Chaetomium thermophilum CTHT_0065740, protein disulfide-isomerase

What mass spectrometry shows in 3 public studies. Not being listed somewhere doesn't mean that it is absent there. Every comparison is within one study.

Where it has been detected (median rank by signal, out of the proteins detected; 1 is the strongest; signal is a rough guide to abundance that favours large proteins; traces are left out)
mycelium — no. 260 of 3700 (1 study)
cultured cells — no. 490 of 5000 (1 study)

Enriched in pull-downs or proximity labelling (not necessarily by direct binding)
SND3-TwinStrep/CCDC47-FLAG pull-down vs wild-type control pull-down, both in the ribosome-pellet fraction — ribosome-pellet fraction of anti-FLAG pull-downs from Chaetomium thermophilum membranes — quantified only in SND3/CCDC47 pellet (n=4)